GTPBP4 Nucleolar GTP-binding protein 1 in Chlorocebus sabaeus

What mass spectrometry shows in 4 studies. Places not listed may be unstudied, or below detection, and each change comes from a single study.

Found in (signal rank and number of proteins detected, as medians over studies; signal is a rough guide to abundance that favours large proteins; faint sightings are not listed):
* Vero E6 cells (Chlorocebus sabaeus with Severe acute respiratory syndrome coronavirus 2)  rank 330 of 4400 (3 studies, 170 to 1500)
* Vero E6 cells  rank 410 of 5100 (2 studies, 410 to 420)
* COS-7 cells  rank 1500 of 7900 (1 study)